Liver metabolites in beta-thalassemia (HbbTh3/+) versus wild-type mice, positive-ion LC-MS

HbbTh3/+ mice lack one copy of both adult beta-globin genes and develop a beta-thalassemia-like anemia, with red cells cleared in the spleen and liver. Livers from these mice were compared with wild-type C57BL/6 livers. Metabolites were extracted in cold solvent and measured by reversed-phase LC-MS in positive ion mode.

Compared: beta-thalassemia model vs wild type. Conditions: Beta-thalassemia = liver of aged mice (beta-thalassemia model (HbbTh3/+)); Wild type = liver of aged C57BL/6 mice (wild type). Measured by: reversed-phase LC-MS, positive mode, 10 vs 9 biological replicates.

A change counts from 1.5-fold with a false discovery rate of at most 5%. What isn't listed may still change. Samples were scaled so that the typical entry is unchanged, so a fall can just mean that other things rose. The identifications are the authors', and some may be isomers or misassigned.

Of 119 compounds compared, 16 were higher and 6 lower in “Beta-thalassemia” than in “Wild type”.

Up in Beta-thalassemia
Biliverdin: 5.9x, 10/10 agree; CAR 16:0: 4.9x, 10/10 agree; CAR 6:0: 3.8x, 10/10 agree; CDP: 3.7x, 9/10 agree; CAR 14:0: 3.5x, 10/10 agree; CAR 12:0: 3.2x, 10/10 agree; CAR 18:0: 3.1x, 10/10 agree; Guanidoacetic acid: 2.8x, 10/10 agree; Cytosine: 2.3x, 10/10 agree; CAR 14:1: 2.3x, 10/10 agree; CoA 18:2: 2.2x, 9/10 agree; Adenosine: 1.9x, 10/10 agree; CAR 18:1: 1.9x, 10/10 agree; CAR 16:1: 1.8x, 10/10 agree; Acetylcholine: 1.6x, 9/10 agree; Dimethylglycine: 1.5x, 9/10 agree.

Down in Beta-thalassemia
Adenylosuccinic acid: 6x, 10/10 agree; Pantetheine 4'-phosphate: 3.6x, 9/10 agree; Glucosamine: 2.9x, 9/10 agree; Epinephrine: 2.1x, 10/10 agree; Allantoic acid: 1.7x, 10/10 agree; Citrulline: 1.7x, 9/10 agree.

Biliverdin is nearly six times higher in thalassemic liver, fitting heme breakdown by heme oxygenase after red cells are engulfed. Long-chain acylcarnitines (C12 to C18) are also consistently higher, which suggests a change in fatty acid oxidation. Sickle cell mouse livers show much of the same pattern, consistent with a shared effect of hemolysis.